SSPN Sarcospan, Homo sapiens

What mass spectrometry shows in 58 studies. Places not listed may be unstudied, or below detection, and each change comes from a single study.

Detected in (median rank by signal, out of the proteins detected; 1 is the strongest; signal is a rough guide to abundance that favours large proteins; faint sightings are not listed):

* interventricular septum	rank 540 of 5400 (1 study)
* temporal artery	rank 630 of 4200 (1 study)
* thoracic aorta	rank 840 of 6800 (1 study)
* heart	rank 760 of 4300 (2 studies, 750 to 780)
* right atrial appendage	rank 800 of 3900 (1 study)
* left ventricle	rank 930 of 5300 (4 studies, 620 to 1700)
* occipital artery	rank 880 of 4200 (1 study)
* soleus muscle	rank 1300 of 4700 (2 studies, 860 to 1700)
* skeletal muscle	rank 1100 of 3000 (9 studies, middle half 780 to 2000)
* left atrial appendage	rank 960 of 2200 (1 study)
* myocardium	rank 1100 of 2800 (1 study)
* left ventricle myocardium	rank 1100 of 2700 (2 studies, 650 to 1600)
* type 1 skeletal muscle fibers	rank 1100 of 1900 (1 study)
* olfactory bulb	rank 1500 of 3300 (1 study)
* heart left ventricle	rank 2100 of 5500 (3 studies, 1600 to 3000)
* femoral artery	rank 1800 of 3600 (1 study)
* skeletal muscle fibers	rank 1500 of 2400 (2 studies, 1500 to 1600)
* myotubes	rank 1600 of 2500 (1 study)
* dermal fibroblasts	rank 2400 of 5900 (3 studies, 2200 to 3800)
* olfactory mucosa	rank 2000 of 3300 (1 study)
* brainstem	rank 2200 of 4000 (1 study)
* muscle-tendon tissue	rank 1900 of 3000 (1 study)
* mitral valve	rank 1900 of 3000 (1 study)
* colon submucosa/wall	rank 1900 of 3000 (1 study)
* fibroblastic foci	rank 1900 of 2700 (1 study)
* cerebellum	rank 2300 of 3700 (1 study)
* articular chondrocytes	rank 3600 of 7200 (1 study)
* synovial fibroblasts	rank 3300 of 6000 (1 study)
* right atrium	rank 3200 of 5300 (1 study)
* left atrium	rank 3300 of 5300 (1 study)
* bone marrow mesenchymal stromal cells	rank 3200 of 4800 (2 studies, 2400 to 4000)
* ovarian tumor	rank 4600 of 8900 (1 study)
* colorectal tumor	rank 5600 of 10000 (1 study)

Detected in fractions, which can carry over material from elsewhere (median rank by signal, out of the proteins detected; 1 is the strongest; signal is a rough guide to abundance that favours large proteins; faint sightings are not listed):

* foreskin fibroblasts, nucleus	rank 980 of 4500 (1 study)

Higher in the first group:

* synaptosomes from postmortem human frontal cortex | C9ORF72 frontotemporal dementia vs control | 1.8x (n=10)
* proliferative early-passage human IMR90 lung fibroblasts | serum starvation (0.01% FBS, 1 day) vs complete medium | 1.6x (n=3)
* primary human myotubes differentiated in culture from skeletal muscle myoblasts in serum-free medium | IGF1 supplementation vs none, day 5 of differentiation | 2.2x (n=4)
* primary human myotubes differentiated in culture from skeletal muscle myoblasts in serum-free medium | day 10 vs day 1 of differentiation, without IGF1 | quantified only in -IGF1 day 10 (n=4)
* primary human myotubes differentiated in culture from skeletal muscle myoblasts in serum-free medium | day 10 vs day 1 of differentiation, with IGF1 | quantified only in +IGF1 day 10 (n=4)
* in vitro differentiated human SGBS adipocytes | 10 µM TBBPA vs DMSO (8 days) | 2.6x (n=4)

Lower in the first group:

* adrenal gland tissue from children | adrenocortical tumour vs normal adrenal tissue | 2.4x (n=32)
* human IMR90 lung fibroblasts | 8 uM Bortezomib (4 h) vs untreated, senescent cells | 1.6x (n=4)
* human induced pluripotent stem cells 201B7 vs human dermal fibroblasts HDF1388 in culture | iPSC 201B7 vs parental dermal fibroblasts | quantified only in Fibroblasts (n=3)
* infrarenal abdominal aorta tissue from human adults | aneurysm tissue without thrombus vs control aorta | 6.3x (n=5)
* lung tissue of non-small cell lung cancer patients | lung tumor vs normal tumor-adjacent tissue | 1.6x (n=25)
* early-stage non-small cell lung cancer tumours | large cell neuroendocrine carcinoma vs adenocarcinoma | 1.8x (n=10)
* in vitro differentiated human SGBS adipocytes | 10 µM TCBPS vs DMSO (8 days) | 2x (n=4)
* tissue-engineered human veins | reconditioning with whole blood vs decellularized | 1.5x (n=15)

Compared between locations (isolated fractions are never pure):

* Homo sapiens | primary adipocytes vs stromal vascular fraction | 1.9x higher (n=7)
* cortical brain tissue of healthy adult humans | isolated cerebral vessels vs bulk cortical tissue | 18x higher (n=4)
* laser-capture microdissected formalin-fixed lung tissue from humans | fibroblastic foci vs IPF alveoli | 2.3x lower (n=12)
* Homo sapiens foreskin fibroblasts | nuclear vs cytoplasmic fraction, mock-infected | 6.6x higher (n=3)